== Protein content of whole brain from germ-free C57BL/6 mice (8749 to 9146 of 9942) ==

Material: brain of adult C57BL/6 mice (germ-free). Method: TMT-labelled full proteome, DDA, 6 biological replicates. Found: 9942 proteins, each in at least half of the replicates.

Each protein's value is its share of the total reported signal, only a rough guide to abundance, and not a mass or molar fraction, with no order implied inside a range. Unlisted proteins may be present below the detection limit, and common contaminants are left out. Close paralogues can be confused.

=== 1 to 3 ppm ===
symbol	name
Abcd1	ATP-binding cassette sub-family D member 1
Abhd17c	Alpha/beta hydrolase domain-containing protein 17C
Accs	1-aminocyclopropane-1-carboxylate synthase-like protein 1
Actmap	Actin maturation protease
Actr6	Actin-related protein 6
Adat2	tRNA-specific adenosine deaminase 2
Adat3	Probable inactive tRNA-specific adenosine deaminase-like protein 3
Adcy7	Adenylate cyclase type 7
Adcyap1	Pituitary adenylate cyclase-activating polypeptide
Adgre5	Adhesion G protein-coupled receptor E5
Adra1d	Alpha-1D adrenergic receptor
Aggf1	Angiogenic factor with G patch and FHA domains 1
Agr2	Anterior gradient protein 2 homolog
Agtrap	Type-1 angiotensin II receptor-associated protein
Alg10b	Dol-P-Glc:Glc(2)Man(9)GlcNAc(2)-PP-Dol alpha-1,2-glucosyltransferase
Amy2a5	Pancreatic alpha-amylase 2a5
Ankfn1	Ankyrin-repeat and fibronectin type III domain-containing 1
Ankrd26	Ankyrin repeat domain-containing protein 26
Ankrd33b	Ankyrin repeat domain-containing protein 33B
Ankrd55	Ankyrin repeat domain-containing protein 55
Ano1	Anoctamin-1
Aoc1l3	Amine oxidase
Aox3	Aldehyde oxidase 3
Apba3	Amyloid-beta A4 precursor protein-binding family A member 3
Apom	Apolipoprotein M
Arhgap29	Rho GTPase-activating protein 29
Armh4	Armadillo-like helical domain-containing protein 4
Ash1l	Histone-lysine N-methyltransferase ASH1L
Atad2b	ATPase family, AAA domain-containing 2B
Atg10	Ubiquitin-like-conjugating enzyme ATG10
AU041133	Expressed sequence AU041133
Axl	Tyrosine-protein kinase receptor UFO
Azgp1	Zinc-alpha-2-glycoprotein
Bhlhe22	Class E basic helix-loop-helix protein 22
Bmp1	Bone morphogenetic protein 1
Bud23	18S rRNA (guanine-N(7))-methyltransferase
C1galt1	Glycoprotein-N-acetylgalactosamine 3-beta-galactosyltransferase 1
C2cd3	C2 domain-containing protein 3
C8g	Complement component C8 gamma chain
Casp1	Caspase-1
Castor1	Cytosolic arginine sensor for mTORC1 subunit 1
Cbx7	Chromobox protein homolog 7
Ccdc157	Coiled-coil domain-containing protein 157
Ccdc174	Coiled-coil domain-containing protein 174
Ccdc181	Coiled-coil domain-containing protein 181
Ccdc39	Coiled-coil domain-containing protein 39
Cckbr	Gastrin/cholecystokinin type B receptor
Ccn3	CCN family member 3
Ccndbp1	Cyclin-D1-binding protein 1
Ccnl2	Cyclin-L2
Cd180	CD180 antigen
Cdan1	Codanin-1
Cenpc	Centromere protein C
Cep85	Centrosomal protein of 85 kDa
Cfap46	Cilia and flagella-associated protein 46
Cfap90	Cilia- and flagella-associated protein 90
Cfp	Properdin
Chd1	Chromodomain-helicase-DNA-binding protein 1
Chic2	Cysteine-rich hydrophobic domain-containing protein 2
Cln5	Bis(monoacylglycero)phosphate synthase CLN5
Cox10	Protoheme IX farnesyltransferase, mitochondrial
Cpn2	Carboxypeptidase N subunit 2
Crb2	Protein crumbs homolog 2
Cry1	Cryptochrome-1
Csl	Citrate synthase
Ctdspl	CTD small phosphatase-like protein
Cybrd1	Plasma membrane ascorbate-dependent reductase CYBRD1
Cyp2c37	Cytochrome P450 2C37
Dapk2	Death-associated protein kinase 2
Daxx	Death domain-associated protein 6
Ddx4	ATP-dependent RNA helicase DDX4
Dennd1b	DENN domain-containing protein 1B
Dgkk	Diacylglycerol kinase
Dnajb3	DnaJ homolog subfamily B member 3
Dnajc1	DnaJ homolog subfamily C member 1
Dnajc18	DnaJ homolog subfamily C member 18
Dnlz	DNL-type zinc finger protein
Dnph1	5-hydroxymethyl-dUMP N-hydrolase
Dxo	Decapping and exoribonuclease protein
Ebag9	Receptor-binding cancer antigen expressed on SiSo cells
Efcab2	Dynein regulatory complex protein 8
Egr1	Early growth response protein 1
Ell	RNA polymerase II elongation factor ELL
Emc9	ER membrane protein complex subunit 9
Emcn	Endomucin
Enho	Adropin
Entpd4	Ectonucleoside triphosphate diphosphohydrolase 4
Epc1	Enhancer of polycomb homolog 1
Erich1	Glutamate-rich 1
Erich3	Glutamate rich 3
Ezh1	Histone-lysine N-methyltransferase EZH1
F12	Coagulation factor XII
Fabp4	Fatty acid-binding protein, adipocyte
Fam149b1	Primary cilium assembly protein FAM149B1
Fan1	Fanconi-associated nuclease 1
Fbf1	Fas-binding factor 1
Fbn1	Fibrillin-1
Fbxl19	F-box/LRR-repeat protein 19
Fbxl3	F-box/LRR-repeat protein 3
Fbxo28	F-box only protein 28
Fbxw17	F-box and WD-40 domain protein 17
Fbxw7	F-box/WD repeat-containing protein 7
Fbxw8	F-box/WD repeat-containing protein 8
Fchsd1	F-BAR and double SH3 domains protein 1
Fem1c	Protein fem-1 homolog C
Fez2	Fasciculation and elongation protein zeta-2
Fkbp11	Peptidyl-prolyl cis-trans isomerase FKBP11
Fktn	Ribitol-5-phosphate transferase FKTN
Fndc3b	Fibronectin type III domain-containing protein 3B
Fsaf1	40S small subunit processome assembly factor 1
Ftcd	Formimidoyltransferase-cyclodeaminase
Fxyd6	FXYD domain-containing ion transport regulator 6
Galnt11	Polypeptide N-acetylgalactosaminyltransferase 11
Galnt7	N-acetylgalactosaminyltransferase 7
Gdf10	Growth/differentiation factor 10
Gm11992	Uncharacterized protein C7orf57 homolog
Gm14399	Predicted gene 14399
Gm42517	Predicted gene 42517
Gm49359	Zinc finger protein 935
Gm5591	Predicted gene 5591
Gmip	GEM-interacting protein
Gng8	Guanine nucleotide-binding protein G(I)/G(S)/G(O) subunit gamma-8
Gon4l	GON-4-like protein
Gpn2	GPN-loop GTPase 2
Gpr151	G-protein coupled receptor 151 protein
Grm6	Metabotropic glutamate receptor 6
Gstcd	Glutathione S-transferase C-terminal domain-containing protein
H2-K1	H-2 class I histocompatibility antigen, K-B alpha chain
Haus6	HAUS augmin-like complex, subunit 6
Hddc3	Guanosine-3',5'-bis(diphosphate) 3'-pyrophosphohydrolase MESH1
Herpud1	Homocysteine-responsive endoplasmic reticulum-resident ubiquitin-like domain member 1 protein
Hexim2	Protein HEXIM2
Hgsnat	Heparan-alpha-glucosaminide N-acetyltransferase
Hipk1	Homeodomain-interacting protein kinase 1
Hk3	Hexokinase-3
Hoga1	4-hydroxy-2-oxoglutarate aldolase, mitochondrial
Hp	Haptoglobin
Hps6	BLOC-2 complex member HPS6
Hs6st2	Heparan-sulfate 6-O-sulfotransferase 2
Hsd17b7	3-keto-steroid reductase/17-beta-hydroxysteroid dehydrogenase 7
Hspb6	Heat shock protein beta-6
Hus1	Checkpoint protein HUS1
Icam2	Intercellular adhesion molecule 2
Idua	Alpha-L-iduronidase
Ifit2	Interferon-induced protein with tetratricopeptide repeats 2
Ifitm3	Interferon-induced transmembrane protein 3
Ift25	Intraflagellar transport protein 25 homolog
Igfbp7	Insulin-like growth factor-binding protein 7
Ighv4-1	Immunoglobulin heavy variable 4-1
Il17ra	Interleukin-17 receptor A
Ing1	Inhibitor of growth protein 1
Ing2	Inhibitor of growth protein 2
Inip	SOSS complex subunit C
Ino80	Chromatin-remodeling ATPase INO80
Insyn1	Inhibitory synaptic factor 1
Intu	Protein inturned
Irgm2	Immunity-related GTPase family M protein 2
Islr	Immunoglobulin superfamily containing leucine-rich repeat protein
Itga2	Integrin alpha-2
Jade2	E3 ubiquitin-protein ligase Jade-2
Jmjd7	Bifunctional peptidase and (3S)-lysyl hydroxylase Jmjd7
Kat2a	Histone acetyltransferase KAT2A
Kcns2	Delayed-rectifier potassium channel regulatory subunit KCNS2
Kctd1	BTB/POZ domain-containing protein KCTD1
Kdm5b	Lysine-specific demethylase 5B
Klf16	Krueppel-like factor 16
Klhdc3	Kelch domain-containing protein 3
Klhl2	Kelch-like protein 2
Klhl28	Kelch-like protein 28
Klk4	Kallikrein-4
Knop1	Lysine-rich nucleolar protein 1
Larp1b	La ribonucleoprotein 1B
Ldb2	LIM domain-binding protein 2
Leng1	Leukocyte receptor cluster member 1 homolog
Lin54	Protein lin-54 homolog
Lix1l	LIX1-like protein
Lmbrd1	Lysosomal cobalamin transport escort protein LMBD1
Ly75	Lymphocyte antigen 75
Mad2l1	Mitotic spindle assembly checkpoint protein MAD2A
Mapk12	Mitogen-activated protein kinase 12
Mapkapk5	MAP kinase-activated protein kinase 5
Med12l	Mediator of RNA polymerase II transcription subunit 12-like protein
Med13l	Mediator of RNA polymerase II transcription subunit 13-like
Med25	Mediator of RNA polymerase II transcription subunit 25
Med28	Mediator of RNA polymerase II transcription subunit 28
Mettl18	Histidine protein methyltransferase 1 homolog
Mex3d	RNA-binding protein MEX3D
Mgat5b	Alpha-1,6-mannosylglycoprotein 6-beta-N-acetylglucosaminyltransferase B
Mmgt1	ER membrane protein complex subunit 5
Moap1	Modulator of apoptosis 1
Mocs2	Molybdopterin synthase catalytic subunit
Mpped1	Metallophosphoesterase domain-containing protein 1
Mpped2	Metallophosphoesterase MPPED2
Mrpl42	Large ribosomal subunit protein mL42
Msrb3	Methionine-R-sulfoxide reductase B3, mitochondrial
Mthfd2	Bifunctional methylenetetrahydrofolate dehydrogenase/cyclohydrolase, mitochondrial
Mtmr14	Phosphatidylinositol-3,5-bisphosphate 3-phosphatase MTMR14
Mtrr	Methionine synthase reductase
Mtus1	Microtubule-associated tumor suppressor 1 homolog
Myh3	Myosin-3
Myo1f	Unconventional myosin-If
Naa80	N-alpha-acetyltransferase 80
Ncoa4	Nuclear receptor coactivator 4
Ndor1	NADPH-dependent diflavin oxidoreductase 1
Ndufb1	NADH dehydrogenase [ubiquinone] 1 beta subcomplex subunit 1
Nfatc1	Nuclear factor of activated T-cells, cytoplasmic 1
Nhlrc3	NHL repeat-containing protein 3
Nkap	NF-kappa-B-activating protein
Nme4	Nucleoside diphosphate kinase, mitochondrial
Nop9	Nucleolar protein 9
Npas2	Neuronal PAS domain-containing protein 2
Nr2c1	Nuclear receptor subfamily 2 group C member 1
Nr2f2	COUP transcription factor 2
Nr3c2	Mineralocorticoid receptor
Nradd	Death domain-containing membrane protein NRADD
Nrn1l	Neuritin-like protein
Nsmce4a	Non-structural maintenance of chromosomes element 4
Odf2	Outer dense fiber protein 2
Ofd1	Centriole and centriolar satellite protein OFD1
Ormdl3	ORM1-like protein 3
Otud5	OTU domain-containing protein 5
Pamr1	Inactive serine protease PAMR1
Papln	Papilin
Paqr8	Membrane progestin receptor beta
Pard6g	Partitioning defective 6 homolog gamma
Parp12	Protein mono-ADP-ribosyltransferase PARP12
Parvg	Gamma-parvin
Paxip1	PAX-interacting protein 1
Pbx3	Pre-B-cell leukemia transcription factor 3
Pcdh20	Protocadherin-20
Pcdha12	Protocadherin alpha 12
Pcdhb18	Protocadherin beta-18
Pcdhga5	Protocadherin gamma A5
Pcdhgb6	Protocadherin gamma B6
Pcsk6	Proprotein convertase subtilisin/kexin type 6
Pde7a	High affinity 3',5'-cyclic-AMP phosphodiesterase 7A
Pet100	Protein PET100 homolog, mitochondrial
Pex7	Peroxisomal targeting signal 2 receptor
Pfkfb3	6-phosphofructo-2-kinase/fructose-2, 6-biphosphatase 3 splice variant 2
Pglyrp1	Peptidoglycan recognition protein 1
Phldb2	Pleckstrin homology-like domain family B member 2
Phtf1	Protein PHTF1
Piga	Phosphatidylinositol N-acetylglucosaminyltransferase subunit A
Pigb	GPI alpha-1,2-mannosyltransferase 3
Pigq	Phosphatidylinositol N-acetylglucosaminyltransferase subunit Q
Pik3cg	Phosphatidylinositol 4,5-bisphosphate 3-kinase catalytic subunit gamma isoform
Pklr	Pyruvate kinase PKLR
Pld5	Inactive phospholipase D5
Plpp2	Phospholipid phosphatase 2
Pmf1	Polyamine-modulated factor 1
Pmfbp1	Polyamine-modulated factor 1-binding protein 1
Pnma2	Paraneoplastic antigen Ma2 homolog
Polr1g	DNA-directed RNA polymerase I subunit RPA34
Pomgnt1	Protein O-linked-mannose beta-1,2-N-acetylglucosaminyltransferase 1
Ppp1r14c	Protein phosphatase 1 regulatory subunit 14C
Ppp2cb	Serine/threonine-protein phosphatase 2A catalytic subunit beta isoform
Ppp2r3a	3222402P14Rik protein
Pradc1	Protease-associated domain-containing protein 1
Prdm13	PR domain zinc finger protein 13
Prkab1	5'-AMP-activated protein kinase subunit beta-1
Prmt6	Protein arginine N-methyltransferase 6
Prrg3	Transmembrane gamma-carboxyglutamic acid protein 3
Prss12	Neurotrypsin
Psmg3	Proteasome assembly chaperone 3
Ptpn21	Tyrosine-protein phosphatase non-receptor type 21
Pxmp2	Peroxisomal membrane protein 2
Pyroxd1	Pyridine nucleotide-disulfide oxidoreductase domain-containing protein 1
Q3TTL0	Uncharacterized protein C3orf38 homolog
Q3UPC7	Uncharacterized protein KIAA0825 homolog
Q8BZJ8	Uncharacterized protein C8orf34 homolog
Q9CPS8	Small membrane A-kinase anchor protein
Q9D2X8	Uncharacterized protein C8orf76 homolog
Qpctl	Glutaminyl-peptide cyclotransferase-like protein
R3hdm4	R3H domain-containing protein 4
Rasgef1c	Ras-GEF domain-containing family member 1C
Rassf5	Ras association domain-containing protein 5
Rbm24	RNA-binding protein 24
Rbpj	Recombining binding protein suppressor of hairless
Rdh5	Retinol dehydrogenase 5
Ripk2	Receptor-interacting serine/threonine-protein kinase 2
Rnf121	E3 ubiquitin ligase Rnf121
Rnf149	E3 ubiquitin-protein ligase RNF149
Rnf208	RING finger protein 208
Rnf4	E3 ubiquitin-protein ligase RNF4
Rpa3	Replication protein A 14 kDa subunit
Rrn3	RNA polymerase I-specific transcription initiation factor RRN3
Rtp1	Receptor-transporting protein 1
Rybp	RING1 and YY1-binding protein
Saysd1	SAYSvFN domain-containing protein 1
Sbno2	Protein strawberry notch homolog 2
Scara3	Scavenger receptor class A member 3
Scel	Sciellin
Sdhaf3	Succinate dehydrogenase assembly factor 3, mitochondrial
Senp2	Sentrin-specific protease 2
Serpina10	Protein Z-dependent protease inhibitor
Serpinb5	Serpin B5
Sesn2	Sestrin-2
Sft2d3	Vesicle transport protein SFT2C
Sgf29	SAGA-associated factor 29
Sh3d19	SH3 domain-containing protein 19
She	SH2 domain-containing adapter protein E
Shld2	Shieldin complex subunit 2
Slc11a2	Natural resistance-associated macrophage protein 2
Slc25a34	Solute carrier family 25 member 34
Slc29a3	Equilibrative nucleoside transporter 3
Slc30a6	Zinc transporter 6
Slc35a2	UDP-galactose translocator
Slc43a1	Large neutral amino acids transporter small subunit 3
Slc45a4	Solute carrier family 45 member 4
Slx4	Structure-specific endonuclease subunit SLX4
Smox	Spermine oxidase
Snx10	Sorting nexin-10
Snx11	Sorting nexin-11
Snx21	Sorting nexin-21
Snx33	Sorting nexin-33
Socs6	Suppressor of cytokine signaling 6
Sp2	Transcription factor Sp2
Spata13	Spermatogenesis-associated protein 13
Sphk1	Sphingosine kinase 1
Spout1	28S rRNA (uridine-N(3))-methyltransferase
Sqle	Squalene monooxygenase
Srek1ip1	Protein SREK1IP1
St3gal3	CMP-N-acetylneuraminate-beta-1,4-galactoside alpha-2,3-sialyltransferase
Supt7l	STAGA complex 65 subunit gamma
Syt16	Synaptotagmin-16
Tab2	TGF-beta-activated kinase 1 and MAP3K7-binding protein 2
Taf10	Transcription initiation factor TFIID subunit 10
Taf9	Transcription initiation factor TFIID subunit 9
Tafazzin	Tafazzin
Tank	TRAF family member-associated NF-kappa-B activator
Tarbp1	tRNA (guanosine(18)-2'-O)-methyltransferase TARBP1
Tceal9	Transcription elongation factor A protein-like 9
Tcf7l2	Transcription factor 7-like 2
Tctn2	Tectonic-2
Tex30	Testis-expressed protein 30
Tfeb	Transcription factor EB
Tle4	Transducin-like enhancer protein 4
Tmco6	Transmembrane and coiled-coil domain-containing protein 6
Tmem127	Transmembrane protein 127
Tmem130	Transmembrane protein 130
Tmem132c	Transmembrane protein 132C
Tmem158	Transmembrane protein 158
Tmem168	Transmembrane protein 168
Tmem184b	Transmembrane protein 184B
Tmem215	Transmembrane protein 215
TMEM229B	Transmembrane protein 229B
Tmem53	Transmembrane protein 53
Tmub2	Transmembrane and ubiquitin-like domain-containing protein 2
Tnfaip8l1	Tumor necrosis factor alpha-induced protein 8-like protein 1
Tpst1	Protein-tyrosine sulfotransferase 1
Trex1	Three-prime repair exonuclease 1
Trip6	Thyroid receptor-interacting protein 6
Trmt10a	tRNA methyltransferase 10 homolog A
Trnau1ap	tRNA selenocysteine 1-associated protein 1
Trpc6	Short transient receptor potential channel 6
Tsen34	tRNA-splicing endonuclease subunit Sen34
Tspan13	Tetraspanin-13
Ttc21a	Tetratricopeptide repeat protein 21A
Ttf1	Transcription termination factor 1
Ttpa	Alpha-tocopherol transfer protein
U2af1l4	Splicing factor U2AF 26 kDa subunit
Ube2s	Ubiquitin-conjugating enzyme E2 S
Ube3d	E3 ubiquitin-protein ligase E3D
Uhmk1	Serine/threonine-protein kinase Kist
Usp16	Ubiquitin carboxyl-terminal hydrolase 16
Usp38	Ubiquitin carboxyl-terminal hydrolase 38
Vasn	Vasorin
Vhl	von Hippel-Lindau disease tumor suppressor
Vkorc1	Vitamin K epoxide reductase complex subunit 1
Wdfy4	WD repeat- and FYVE domain-containing protein 4
Wdr74	WD repeat-containing protein 74
Wee1	Wee1-like protein kinase
Wnt5a	Protein Wnt-5a
Wscd2	Sialate:O-sulfotransferase 2
Xpc	DNA repair protein complementing XP-C cells homolog
Yipf6	Protein YIPF6
Yju2	Splicing factor YJU2
Zbtb14	Zinc finger and BTB domain-containing protein 14
Zbtb2	Zinc finger and BTB domain-containing 2
Zbtb40	Zinc finger and BTB domain-containing 40
Zc3h8	Zinc finger CCCH domain-containing protein 8
Zcchc7	Zinc finger CCHC domain-containing protein 7
Zdhhc6	Palmitoyltransferase ZDHHC6
Zeb1	Zinc finger E-box-binding homeobox 1
Zfand3	AN1-type zinc finger protein 3
Zfp292	Zinc finger protein 292
Zfp36l2	mRNA decay activator protein ZFP36L2
Zfp51	Zinc finger protein 51
Zfp644	Zinc finger protein 644
Znf185	Zinc finger protein 185
Znf32	Zinc finger protein 32
Znf451	E3 SUMO-protein ligase ZNF451
Znf608	Zinc finger protein 608
Znf652	Zinc finger protein 652
Znf672	Zinc finger protein 672
Znf703	Zinc finger protein 703
Zranb1	Ubiquitin thioesterase Zranb1
Zscan21	Zinc finger and SCAN domain-containing protein 21